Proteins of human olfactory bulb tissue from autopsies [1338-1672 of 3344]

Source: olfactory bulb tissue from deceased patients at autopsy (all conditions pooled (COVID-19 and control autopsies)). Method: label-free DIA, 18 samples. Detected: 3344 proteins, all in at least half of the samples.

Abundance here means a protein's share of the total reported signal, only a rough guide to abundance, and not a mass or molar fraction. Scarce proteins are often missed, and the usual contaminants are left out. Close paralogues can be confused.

* TARDBP — 59 ppm
* RBP1 — 58 ppm
* CTTN — 58 ppm
* LRPPRC — 58 ppm
* HUWE1 — 58 ppm
* BAX — 58 ppm
* CD82 — 58 ppm, seen in 17 of 18
* EIF5 — 58 ppm
* TPP1 — 58 ppm
* ACO1 — 58 ppm
* KIF5B — 58 ppm
* ETF1 — 58 ppm
* PTMS — 58 ppm, seen in 16 of 18
* EIF3J — 58 ppm
* DNAJC11 — 58 ppm
* LETM1 — 58 ppm
* GPNMB — 57 ppm
* TPM2 — 57 ppm, seen in 17 of 18
* P2RY12 — 57 ppm
* ALDH3A2 — 57 ppm
* GSPT1/GSPT2 — 57 ppm
* TMEM43 — 57 ppm
* RENBP — 57 ppm
* PSMD11 — 57 ppm
* PPAT — 57 ppm
* COL21A1 — 57 ppm
* PHYHIP — 57 ppm
* DIRAS1 — 57 ppm
* PSAP — 57 ppm, seen in 17 of 18
* HSD17B8 — 57 ppm
* STXBP3 — 57 ppm
* PTPRA — 57 ppm
* EIF4A3 — 57 ppm
* TPT1 — 57 ppm
* CHORDC1 — 57 ppm
* MYH11 — 56 ppm, seen in 17 of 18
* NME3 — 56 ppm
* UBE2V1 — 56 ppm, seen in 17 of 18
* OAT — 56 ppm
* ARCN1 — 56 ppm
* PLXNB1 — 56 ppm
* CUTA — 56 ppm, seen in 17 of 18
* NDUFA13 — 56 ppm, seen in 17 of 18
* PRPF8 — 56 ppm
* EIF3D — 56 ppm
* STX4 — 56 ppm
* WDR7 — 56 ppm
* SLC15A2 — 55 ppm
* MAP2K4 — 55 ppm, seen in 16 of 18
* SERPINB9 — 55 ppm
* DNPEP — 55 ppm
* SNRNP70 — 55 ppm
* DTNA — 55 ppm
* MLEC — 55 ppm
* RAB12 — 55 ppm
* ALOX5AP — 55 ppm
* PTGES2 — 55 ppm
* APRT — 55 ppm
* CYRIA — 55 ppm
* MPZ — 55 ppm, seen in 12 of 18
* PSMC4 — 55 ppm
* CAB39L — 55 ppm
* STX12 — 55 ppm, seen in 17 of 18
* ITGA7 — 55 ppm
* COX5A — 55 ppm
* SQOR — 55 ppm
* EPHB2 — 55 ppm, seen in 9 of 18
* LYPLAL1 — 55 ppm
* GSS — 55 ppm
* NUP93 — 54 ppm
* SEC24C — 54 ppm
* PARVA — 54 ppm
* ATP5F1E/ATP5F1EP2 — 54 ppm, seen in 17 of 18
* KCNAB2 — 54 ppm
* UFD1 — 54 ppm
* ADCYAP1R1 — 54 ppm, seen in 16 of 18
* COPA — 54 ppm
* GPHN — 54 ppm
* CUL3 — 54 ppm
* ITGB4 — 54 ppm
* TRAPPC5 — 54 ppm
* MCAM — 54 ppm
* LGALS3BP — 54 ppm
* LAMA2 — 54 ppm
* EIF3L — 54 ppm
* PREP — 54 ppm
* TMA7 — 53 ppm, seen in 16 of 18
* PPM1A — 53 ppm
* ME3 — 53 ppm
* DLG2 — 53 ppm
* RAB8A — 53 ppm
* RDH14 — 53 ppm
* DNAJB2 — 53 ppm, seen in 17 of 18
* GMPR2 — 53 ppm
* FABP1 — 53 ppm, seen in 12 of 18
* RABL6 — 53 ppm
* WDR44 — 53 ppm
* ERO1A — 53 ppm
* PACS1 — 53 ppm
* SDC2 — 53 ppm
* CUL5 — 52 ppm
* RPL9 — 52 ppm
* RBMX — 52 ppm
* DIP2B — 52 ppm
* LIMS1 — 52 ppm
* UFL1 — 52 ppm
* DPP3 — 52 ppm
* MCCC2 — 52 ppm
* SHMT1 — 52 ppm
* GFUS — 52 ppm
* BCKDHA — 52 ppm
* HLA-A — 52 ppm, seen in 12 of 18
* PTDSS2 — 52 ppm
* MARCHF5 — 52 ppm, seen in 16 of 18
* SAMHD1 — 52 ppm
* KDSR — 52 ppm, seen in 17 of 18
* RARS1 — 52 ppm
* SMS — 51 ppm, seen in 16 of 18
* PRKAA1 — 51 ppm
* ATP8A1 — 51 ppm
* OGA — 51 ppm, seen in 17 of 18
* DEK — 51 ppm
* IARS1 — 51 ppm
* ZC3HAV1 — 51 ppm
* HMGN1 — 51 ppm
* PDE12 — 51 ppm
* NDUFA2 — 51 ppm
* SHTN1 — 51 ppm
* TWF1 — 51 ppm
* SF3B3 — 51 ppm
* CLIP2 — 51 ppm
* MT-CO3 — 51 ppm
* EIF3A — 51 ppm
* WDR48 — 51 ppm
* GABARAPL2 — 51 ppm
* TOMM40 — 51 ppm
* ANO6 — 50 ppm
* SNX6 — 50 ppm
* USO1 — 50 ppm
* PPP5C — 50 ppm
* AASS — 50 ppm
* NDUFB8 — 50 ppm, seen in 17 of 18
* GLIPR2 — 50 ppm
* PSIP1 — 50 ppm
* WDFY1 — 50 ppm
* FKBP5 — 50 ppm
* ARPC1B — 49 ppm
* RPS21 — 49 ppm
* QPRT — 49 ppm
* NDUFA7 — 49 ppm
* RNPS1 — 49 ppm
* DAG1 — 49 ppm, seen in 14 of 18
* EIF1AY — 49 ppm
* NAXD — 49 ppm
* RAB13 — 49 ppm, seen in 16 of 18
* LMNB1 — 49 ppm
* IGHG3 — 49 ppm, seen in 17 of 18
* SFXN5 — 49 ppm
* PPP3CB — 49 ppm
* EBP — 48 ppm
* EIF2S3 — 48 ppm
* NES — 48 ppm
* MLF2 — 48 ppm
* AGPAT3 — 48 ppm, seen in 15 of 18
* CSNK2A2 — 48 ppm
* ABCE1 — 48 ppm
* HSPBP1 — 48 ppm
* TFAM — 48 ppm
* APOOL — 48 ppm
* ITSN1 — 48 ppm, seen in 17 of 18
* NIT1 — 48 ppm
* NDRG1 — 48 ppm
* CLASP2 — 48 ppm
* EIF3B — 48 ppm
* PLAA — 48 ppm
* SNRNP200 — 48 ppm
* SSPN — 48 ppm
* SEPTIN6 — 47 ppm
* SLC25A46 — 47 ppm, seen in 16 of 18
* PSMD1 — 47 ppm
* ATP6V1G2 — 47 ppm
* RRAGA — 47 ppm
* RAB8B — 47 ppm
* MTPN — 47 ppm
* C1QB — 47 ppm
* AMBP — 47 ppm, seen in 15 of 18
* LRRC47 — 47 ppm
* SRCIN1 — 47 ppm
* CARHSP1 — 47 ppm, seen in 17 of 18
* ATAD3A — 47 ppm
* ABHD14B — 47 ppm
* NDUFB4 — 47 ppm, seen in 17 of 18
* SCGN — 47 ppm
* HNRNPA0 — 47 ppm
* ARL3 — 47 ppm
* MVD — 47 ppm
* DAD1 — 47 ppm, seen in 17 of 18
* KIFBP — 47 ppm, seen in 17 of 18
* EIF4G1 — 46 ppm
* NDUFB10 — 46 ppm, seen in 17 of 18
* PANK4 — 46 ppm
* MFN2 — 46 ppm, seen in 17 of 18
* RHOT2 — 46 ppm
* UQCRQ — 46 ppm
* RGS20 — 46 ppm, seen in 16 of 18
* COPS4 — 46 ppm
* BROX — 46 ppm, seen in 17 of 18
* DHX15 — 46 ppm
* AKR1C3 — 46 ppm, seen in 17 of 18
* ACADSB — 46 ppm
* MYDGF — 46 ppm
* MYL12B/MYL12A — 45 ppm, seen in 17 of 18
* SEPTIN10 — 45 ppm
* GSTM5 — 45 ppm, seen in 16 of 18
* ERMN — 45 ppm, seen in 11 of 18
* API5 — 45 ppm, seen in 16 of 18
* SYNCRIP — 45 ppm
* EXOC4 — 45 ppm
* DDX3X — 45 ppm
* MTCL3 — 45 ppm
* OXR1 — 45 ppm
* HLA-C — 45 ppm, seen in 15 of 18
* USP9X — 45 ppm
* ACSS3 — 45 ppm
* RPA1 — 45 ppm
* ARMC1 — 45 ppm
* LNPK — 45 ppm
* RPL36AL — 45 ppm, seen in 17 of 18
* CDH13 — 45 ppm
* NOS1 — 44 ppm
* MTM1 — 44 ppm
* DIP2C — 44 ppm
* DDX6 — 44 ppm
* NAPRT — 44 ppm, seen in 17 of 18
* AAK1 — 44 ppm, seen in 17 of 18
* ME2 — 44 ppm
* PLS3 — 44 ppm
* SLC17A6 — 44 ppm, seen in 17 of 18
* FGF1 — 44 ppm, seen in 17 of 18
* PPP2R5D — 44 ppm
* SPTBN2 — 44 ppm
* DHCR7 — 44 ppm
* IQGAP1 — 44 ppm
* GMDS — 44 ppm
* GSK3A — 44 ppm
* DCAKD — 44 ppm
* COPS6 — 44 ppm
* ATXN10 — 44 ppm
* ACSL6 — 44 ppm
* ABI1 — 44 ppm
* FBP1 — 44 ppm, seen in 17 of 18
* GBE1 — 44 ppm
* NAP1L1 — 44 ppm, seen in 12 of 18
* SAR1A/SAR1B — 44 ppm
* SCAMP1 — 44 ppm
* UBA6 — 44 ppm
* PSMD4 — 43 ppm
* FSD1L — 43 ppm
* RPS17 — 43 ppm
* EIF4G2 — 43 ppm
* EWSR1 — 43 ppm
* AKAP12 — 43 ppm
* LRRC59 — 43 ppm, seen in 16 of 18
* QARS1 — 43 ppm
* KYAT3 — 43 ppm, seen in 13 of 18
* VPS52 — 43 ppm
* ESYT2 — 43 ppm
* NDUFB6 — 43 ppm, seen in 13 of 18
* EIF3E — 43 ppm
* ERAP1 — 43 ppm
* PHYHD1 — 43 ppm
* MOB4 — 43 ppm
* CAV2 — 43 ppm
* PCBD1 — 43 ppm
* MPST — 43 ppm
* VPS45 — 43 ppm
* APCS — 42 ppm
* C9 — 42 ppm, seen in 16 of 18
* RRAS2 — 42 ppm
* IGKV3-20 — 42 ppm, seen in 15 of 18
* EML2 — 42 ppm
* MAP4K4/MINK1/TNIK — 42 ppm
* PRELP — 42 ppm, seen in 13 of 18
* RPS15 — 42 ppm, seen in 13 of 18
* S100A4 — 42 ppm
* ITPK1 — 42 ppm, seen in 16 of 18
* MT-CYB — 42 ppm, seen in 17 of 18
* RAB31 — 42 ppm, seen in 17 of 18
* ELAVL1 — 42 ppm
* NLGN2 — 42 ppm, seen in 17 of 18
* PSMC6 — 42 ppm, seen in 12 of 18
* VARS1 — 42 ppm
* HARS1 — 42 ppm
* B2M — 42 ppm
* WDR47 — 42 ppm
* EIF2S2 — 42 ppm, seen in 17 of 18
* NUTF2 — 42 ppm
* ARL2 — 42 ppm, seen in 17 of 18
* CHMP4B — 42 ppm
* CD55 — 41 ppm, seen in 14 of 18
* NIF3L1 — 41 ppm, seen in 17 of 18
* SCP2 — 41 ppm
* P2RX7 — 41 ppm, seen in 17 of 18
* FBN1 — 41 ppm, seen in 17 of 18
* RABGAP1 — 41 ppm
* ACAD9 — 41 ppm
* MAGOH/MAGOHB — 41 ppm
* DAAM2 — 41 ppm, seen in 17 of 18
* PDCD10 — 41 ppm
* EFHD2 — 41 ppm
* CFB — 41 ppm
* CLTB — 41 ppm
* HAAO — 41 ppm, seen in 17 of 18
* NDRG3 — 41 ppm
* RALY — 41 ppm
* NOMO1 — 41 ppm
* PPP2R5E — 41 ppm
* HSPB8 — 41 ppm, seen in 16 of 18
* AP3M2 — 40 ppm
* TKFC — 40 ppm, seen in 16 of 18
* MCCC1 — 40 ppm
* AK2 — 40 ppm, seen in 17 of 18
* HIP1R — 40 ppm
* ATP9A — 40 ppm
* SNRPD1 — 40 ppm, seen in 17 of 18
* RRAS — 40 ppm
* VPS16 — 40 ppm
* ATP5F1D — 40 ppm
* KIF21A — 40 ppm
* ERGIC1 — 40 ppm
* CCDC6 — 40 ppm
* BDH1 — 40 ppm, seen in 17 of 18
* RUSF1 — 40 ppm
* HACD2 — 40 ppm
* ARMC10 — 40 ppm, seen in 17 of 18